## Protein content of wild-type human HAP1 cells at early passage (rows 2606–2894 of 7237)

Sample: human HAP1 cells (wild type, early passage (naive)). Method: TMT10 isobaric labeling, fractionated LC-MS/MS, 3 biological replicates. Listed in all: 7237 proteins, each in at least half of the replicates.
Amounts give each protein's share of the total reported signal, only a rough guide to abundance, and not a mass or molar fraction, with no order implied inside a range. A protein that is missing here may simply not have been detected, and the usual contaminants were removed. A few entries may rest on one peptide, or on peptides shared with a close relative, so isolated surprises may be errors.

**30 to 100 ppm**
• Angio-associated migratory cell protein (AAMP)
• Abl interactor 1 (ABI1)
• Arf-GAP with coiled-coil, ANK repeat and PH domain-containing protein 2 (ACAP2)
• Low molecular weight phosphotyrosine protein phosphatase (ACP1)
• Beta-centractin (ACTR1B)
• Proteasomal ubiquitin receptor ADRM1 (ADRM1)
• Arf-GAP domain and FG repeat-containing protein 1 (AGFG1)
• A-kinase anchor protein 1, mitochondrial (AKAP1)
• A-kinase anchor protein 17A (AKAP17A)
• Succinate-semialdehyde dehydrogenase, mitochondrial (ALDH5A1)
• Fructose-bisphosphate aldolase C (ALDOC)
• RNA demethylase ALKBH5 (ALKBH5)
• Ankyrin-3 (ANK3)
• Anoctamin-6 (ANO6)
• Amyloid-beta precursor protein (APP)
• AT-rich interactive domain-containing protein 1B (ARID1B)
• PRA1 family protein 3 (ARL6IP5)
• Actin-related protein 2/3 complex subunit 3 (ARPC3)
• Autophagy-related protein 2 homolog B (ATG2B)
• Atlastin-1 (ATL1)
• Calcium-transporting ATPase (ATP2C1)
• ATP synthase F(0) complex subunit g, mitochondrial (ATP5MG)
• Aurora kinase A (AURKA)
• BAG family molecular chaperone regulator 3 (BAG3)
• Branched-chain-amino-acid aminotransferase, mitochondrial (BCAT2)
• BCL-6 corepressor-like protein 1 (BCORL1)
• Bridge-like lipid transfer protein family member 3B (BLTP3B)
• Bromodomain-containing protein 1 (BRD1)
• Bromodomain-containing protein 8 (BRD8)
• Ribosome biogenesis protein BRX1 homolog (BRIX1)
• Calcium/calmodulin-dependent protein kinase (CaM kinase) II delta, isoform CRA_e (CAMK2D)
• Calmodulin-regulated spectrin-associated protein 2 (CAMSAP2)
• Caspase-3 (CASP3)
• Core-binding factor subunit beta (CBFB)
• Thyroid transcription factor 1-associated protein 26 (CCDC59)
• G2/mitotic-specific cyclin-B2 (CCNB2)
• Serine/threonine-protein kinase MRCK alpha (CDC42BPA)
• Cyclin-dependent kinase 16 (CDK16)
• Threonylcarbamoyladenosine tRNA methylthiotransferase (CDKAL1)
• CDKN2A-interacting protein (CDKN2AIP)
• Centrosomal protein of 131 kDa (CEP131)
• Centrosome-associated protein 350 (CEP350)
• Centrosomal protein of 78 kDa (CEP78)
• Charged multivesicular body protein 1b (CHMP1B)
• Charged multivesicular body protein 7 (CHMP7)
• Inhibitor of nuclear factor kappa-B kinase subunit alpha (CHUK)
• Cold inducible RNA binding protein, isoform CRA_c (CIRBP)
• Cyclin-dependent kinases regulatory subunit 1 (CKS1B)
• Dual specificity protein kinase CLK3 (CLK3)
• CCR4-NOT transcription complex subunit 10 (CNOT10)
• Conserved oligomeric Golgi complex subunit 2 (COG2)
• Oxygen-dependent coproporphyrinogen-III oxidase, mitochondrial (CPOX)
• Cartilage-associated protein (CRTAP)
• Cysteine and glycine-rich protein 2 (CSRP2)
• Cytochrome c (CYCS)
• Dephospho-CoA kinase domain-containing protein (DCAKD)
• Dynactin subunit 3 (DCTN3)
• Phospholipase DDHD1 (DDHD1)
• Protein DDI1 homolog 2 (DDI2)
• Probable ATP-dependent RNA helicase DDX49 (DDX49)
• Density-regulated protein (DENR)
• Divergent protein kinase domain 2A (DIPK2A)
• Dynamin-binding protein (DNMBP)
• Dipeptidyl peptidase 2 (DPP7)
• Dual specificity protein phosphatase 3 (DUSP3)
• Dual specificity protein phosphatase 9 (DUSP9)
• Rap guanine nucleotide exchange factor 6 (E9PCH4)
• Protein ECT2 (ECT2)
• Enhancer of mRNA-decapping protein 3 (EDC3)
• Erythroid differentiation-related factor 1 (EDRF1)
• Eukaryotic translation initiation factor 6 (EIF6)
• ELAV-like protein (ELAVL2)
• ER membrane protein complex subunit 3 (EMC3)
• Endoplasmic reticulum membrane protein complex subunit 7 (EMC7)
• Ribosomal RNA small subunit methyltransferase NEP1 (EMG1)
• Echinoderm microtubule-associated protein-like 1 (EML1)
• BRCA2-interacting transcriptional repressor EMSY (EMSY)
• Separin (ESPL1)
• Exosome complex component RRP41 (EXOSC4)
• Exosome complex component RRP43 (EXOSC8)
• Protein FAM65A (FAM65A)
• Protein FAM91A1 (FAM91A1)
• Four and a half LIM domains protein 1 (FHL1)
• Acidic fibroblast growth factor intracellular-binding protein (FIBP)
• FAD synthase (FLAD1)
• Formin-binding protein 1-like (FNBP1L)
• Protein farnesyltransferase/geranylgeranyltransferase type-1 subunit alpha (FNTA)
• Fibronectin type III and SPRY domain-containing protein 1 (FSD1)
• Melanoma inhibitory activity protein 2 (G3V599)
• Polypeptide N-acetylgalactosaminyltransferase (GALNT7)
• Glycine amidinotransferase, mitochondrial (GATM)
• Ribosome-releasing factor 2, mitochondrial (GFM2)
• Glutamine--fructose-6-phosphate aminotransferase [isomerizing] 2 (GFPT2)
• ADP-ribosylation factor-binding protein GGA1 (GGA1)
• mRNA export factor GLE1 (GLE1)
• Lactoylglutathione lyase (GLO1)
• Guanine nucleotide-binding protein subunit alpha-11 (GNA11)
• Guanine nucleotide-binding protein G(i) subunit alpha-2 (GNAI2)
• Guanine nucleotide-binding protein G(q) subunit alpha (GNAQ)
• Bifunctional UDP-N-acetylglucosamine 2-epimerase/N-acetylmannosamine kinase (GNE)
• Golgi phosphoprotein 3 (GOLPH3)
• GPI-anchor transamidase component GPAA1 (GPAA1)
• G-protein coupled receptor-associated sorting protein 2 (GPRASP2)
• Alanine aminotransferase 2 (GPT2)
• Glutathione peroxidase (GPX4)
• Glutathione S-transferase kappa 1 (GSTK1)
• General transcription factor IIE subunit 1 (GTF2E1)
• Guanylate kinase (GUK1)
• Very-long-chain (3R)-3-hydroxyacyl-CoA dehydratase 2 (HACD2)
• 2-hydroxyacyl-CoA lyase 1 (HACL1)
• Haloacid dehalogenase-like hydrolase domain-containing 5 (HDHD5)
• HEAT repeat-containing protein 5A (HEATR5A)
• HIRA-interacting protein 3 (HIRIP3)
• 3-keto-steroid reductase/17-beta-hydroxysteroid dehydrogenase 7 (HSD17B7)
• Inactive hydroxysteroid dehydrogenase-like protein 1 (HSDL1)
• Hsp70-binding protein 1 (HSPBP1)
• Immunoglobulin-binding protein 1 (IGBP1)
• Interferon regulatory factor 2-binding protein 2 (IRF2BP2)
• Integrin alpha-V (ITGAV)
• Bifunctional arginine demethylase and lysyl-hydroxylase JMJD6 (JMJD6)
• Histone acetyltransferase KAT7 (KAT7)
• Histone acetyltransferase KAT8 (KAT8)
• Lysine-specific demethylase 2A (KDM2A)
• Lysine-specific demethylase 6A (KDM6A)
• Uncharacterized protein KIAA1143 (KIAA1143)
• Sickle tail protein homolog (KIAA1217)
• Kinesin-like protein KIF20B (KIF20B)
• Histone-lysine N-methyltransferase 2D (KMT2D)
• Importin subunit alpha-7 (KPNA6)
• Serine beta-lactamase-like protein LACTB, mitochondrial (LACTB)
• Endoribonuclease LACTB2 (LACTB2)
• LanC-like protein 2 (LANCL2)
• LEM domain-containing protein 2 (LEMD2)
• Inner nuclear membrane protein Man1 (LEMD3)
• E3 ubiquitin-protein ligase LRSAM1 (LRSAM1)
• Protein LSM14 homolog B (LSM14B)
• Acyl-protein thioesterase 1 (LYPLA1)
• Leucine zipper transcription factor-like protein 1 (LZTFL1)
• Core histone macro-H2A.2 (MACROH2A2)
• Melanoma-associated antigen D4 (MAGED4)
• MAP7 domain-containing protein 1 (MAP7D1)
• Methyltransferase-like protein 5 (METTL5)
• Mitofusin-2 (MFN2)
• [F-actin]-monooxygenase MICAL1 (MICAL1)
• Multiple inositol polyphosphate phosphatase 1 (MINPP1)
• GATOR2 complex protein MIOS (MIOS)
• Mortality factor 4-like protein 1 (MORF4L1)
• Myelin protein zero-like protein 1 (MPZL1)
• rRNA methyltransferase 3, mitochondrial (MRM3)
• Large ribosomal subunit protein bL19m (MRPL19)
• Large ribosomal subunit protein uL2m (MRPL2)
• Large ribosomal subunit protein uL24m (MRPL24)
• 39S ribosomal protein L43, mitochondrial (MRPL43)
• Large ribosomal subunit protein uL29m (MRPL47)
• Small ribosomal subunit protein uS10m (MRPS10)
• Small ribosomal subunit protein bS16m (MRPS16)
• Cytochrome b (MT-CYB)
• Phosphatidylinositol-3,5-bisphosphate 3-phosphatase MTMR2 (MTMR2)
• NAD kinase 2, mitochondrial (NADK2)
• NADH dehydrogenase [ubiquinone] 1 alpha subcomplex subunit 2 (NDUFA2)
• NADH dehydrogenase [ubiquinone] 1 alpha subcomplex subunit 6 (NDUFA6)
• Complex I intermediate-associated protein 30, mitochondrial (NDUFAF1)
• E3 ubiquitin-protein ligase NEDD4 (NEDD4)
• Na(+)/H(+) exchange regulatory cofactor NHE-RF2 (NHERF2)
• Polynucleotide 5'-hydroxyl-kinase NOL9 (NOL9)
• Ribosome biogenesis protein NOP53 (NOP53)
• Histone-lysine N-methyltransferase NSD3 (NSD3)
• NudC domain-containing protein 2 (NUDCD2)
• Nucleoporin Nup37 (NUP37)
• Opioid growth factor receptor (OGFR)
• 5-oxoprolinase (OPLAH)
• Proteasomal ATPase-associated factor 1 (PAAF1)
• Serine/threonine-protein kinase PAK 4 (PAK4)
• Chronophin (PDXP)
• Peroxisomal trans-2-enoyl-CoA reductase (PECR)
• Peroxisome biogenesis factor 1 (PEX1)
• Peroxisomal membrane protein PEX14 (PEX14)
• 1-phosphatidylinositol 3-phosphate 5-kinase (PIKFYVE)
• Plakophilin-4 (PKP4)
• 1-phosphatidylinositol 4,5-bisphosphate phosphodiesterase delta-1 (PLCD1)
• Procollagen-lysine,2-oxoglutarate 5-dioxygenase 2 (PLOD2)
• PMS1 protein homolog 1 (PMS1)
• Podocalyxin (PODXL)
• GDP-fucose protein O-fucosyltransferase 1 (POFUT1)
• Protein O-glucosyltransferase 3 (POGLUT3)
• DNA polymerase delta subunit 3 (POLD3)
• DNA-directed RNA polymerase I subunit RPA34 (POLR1G)
• Peptidyl-prolyl cis-trans isomerase E (PPIE)
• Phostensin (PPP1R18)
• Serine/threonine-protein phosphatase 2A catalytic subunit alpha isoform (PPP2CA)
• Serine/threonine-protein phosphatase 2A 65 kDa regulatory subunit A beta isoform (PPP2R1B)
• Serine/threonine-protein phosphatase 2A 56 kDa regulatory subunit gamma isoform (PPP2R5C)
• Protein phosphatase 3 catalytic subunit alpha (PPP3CA)
• Serine/threonine-protein phosphatase 4 regulatory subunit 1 (PPP4R1)
• Proline-rich protein PRCC (PRCC)
• Peroxiredoxin-5, mitochondrial (PRDX5)
• Pre-mRNA-splicing factor 18 (PRPF18)
• Pre-mRNA-splicing factor 38B (PRPF38B)
• Proteasome subunit alpha type-5 (PSMA5)
• 26S proteasome non-ATPase regulatory subunit 9 (PSMD9)
• Prostaglandin E synthase 2 (PTGES2)
• Tyrosine-protein phosphatase non-receptor type 13 (PTPN13)
• Glutamine and serine-rich protein 1 (QSER1)
• Sulfhydryl oxidase (QSOX2)
• Ras-related protein Rab-8B (RAB8B)
• E3 ubiquitin-protein ligase RAD18 (RAD18)
• Ral GTPase-activating protein subunit beta (RALGAPB)
• Probable arginine--tRNA ligase, mitochondrial (RARS2)
• Histone-binding protein RBBP7 (RBBP7)
• Receptor expression-enhancing protein 5 (REEP5)
• RNA exonuclease 4 (REXO4)
• Ribosomal oxygenase 1 (RIOX1)
• Ribonuclease H2 subunit B (RNASEH2B)
• Large ribosomal subunit protein uL24 (RPL26)
• Large ribosomal subunit protein eL29 (RPL29)
• Regulation of nuclear pre-mRNA domain-containing protein 1A (RPRD1A)
• Pseudouridylate synthase RPUSD2 (RPUSD2)
• Probable ribosome biogenesis protein RLP24 (RSL24D1)
• RNA 3'-terminal phosphate cyclase (RTCA)
• Reticulon-3 (RTN3)
• Histone deacetylase complex subunit SAP30 (SAP30)
• SAP30-binding protein (SAP30BP)
• Protein transport protein Sec24B (SEC24B)
• Histone-lysine N-methyltransferase SETD2 (SETD2)
• SH3 domain-binding protein 4 (SH3BP4)
• Leucine-rich repeat protein SHOC-2 (SHOC2)
• Monocarboxylate transporter 1 (SLC16A1)
• Mitochondrial dicarboxylate carrier (SLC25A10)
• Large neutral amino acids transporter small subunit 1 (SLC7A5)
• Stromal membrane-associated protein 2 (SMAP2)
• Nonsense-mediated mRNA decay factor SMG8 (SMG8)
• Alpha-synuclein (SNCA)
• U1 small nuclear ribonucleoprotein C (SNRPC)
• Sorting nexin-17 (SNX17)
• Sorting nexin (SNX9)
• Son of sevenless homolog 1 (SOS1)
• Sperm-associated antigen 7 (SPAG7)
• Protein Spindly (SPDL1)
• Maspardin (SPG21)
• 28S rRNA (uridine-N(3))-methyltransferase (SPOUT1)
• Splicing regulatory glutamine/lysine-rich protein 1 (SREK1)
• StAR-related lipid transfer protein 7, mitochondrial (STARD7)
• Signal transducer and activator of transcription 2 (STAT2)
• Signal transducer and activator of transcription 5B (STAT5B)
• Serine/threonine-protein kinase 10 (STK10)
• Stomatin (STOM)
• Syntaxin-12 (STX12)
• SUN domain-containing protein 1 (SUN1)
• TGF-beta-activated kinase 1 and MAP3K7-binding protein 1 (TAB1)
• TATA-binding protein-associated factor 2N (TAF15)
• RISC-loading complex subunit TARBP2 (TARBP2)
• TBC1 domain family member 23 (TBC1D23)
• TBC1 domain family member 4 (TBC1D4)
• Tudor domain-containing protein 3 (TDRD3)
• Protein THEM6 (THEM6)
• Nucleolysin TIAR (TIAL1)
• Mitochondrial import inner membrane translocase subunit Tim21 (TIMM21)
• Serine/threonine-protein kinase tousled-like 2 (TLK2)
• Transmembrane 9 superfamily member 2 (TM9SF2)
• Transmembrane emp24 domain-containing protein 4 (TMED4)
• Transmembrane protein 209 (TMEM209)
• Mitochondrial import receptor subunit TOM20 homolog (TOMM20)
• Tonsoku-like protein (TONSL)
• Torsin-1A-interacting protein 2 (TOR1AIP2)
• Apoptosis-stimulating of p53 protein 2 (TP53BP2)
• EKC/KEOPS complex subunit TP53RK (TP53RK)
• tRNA (guanine(37)-N(1))-methyltransferase (TRMT5)
• Tubulin alpha-4A chain (TUBA4A)
• Thioredoxin (TXN)
• UDP-N-acetylhexosamine pyrophosphorylase-like protein 1 (UAP1L1)
• Ubiquitin-conjugating enzyme E2 D3 (UBE2D3)
• SUMO-conjugating enzyme UBC9 (UBE2I)
• Ubiquitin-conjugating enzyme E2 Q1 (UBE2Q1)
• Protein unc-119 homolog B (UNC119B)
• Protein unc-13 homolog B (UNC13B)
• Cytochrome b-c1 complex subunit Rieske, mitochondrial (UQCRFS1)
• Ubiquitin carboxyl-terminal hydrolase 28 (USP28)
• Ubiquitin carboxyl-terminal hydrolase 36 (USP36)
• Protein VAC14 homolog (VAC14)
• Vesicle-associated membrane protein 7 (VAMP7)
• Vesicle transport through interaction with t-SNAREs homolog 1B (VTI1B)
• WD repeat-containing protein 26 (WDR26)
• WAS/WASL-interacting protein family member 3 (WIPF3)
• E3 ubiquitin-protein ligase XIAP (XIAP)
• Tyrosine--tRNA ligase, mitochondrial (YARS2)
• Tyrosine-protein kinase (YES1)
• Nuclear-interacting partner of ALK (ZC3HC1)
• Zinc finger MYM-type protein 2 (ZMYM2)
• Zinc finger protein 318 (ZNF318)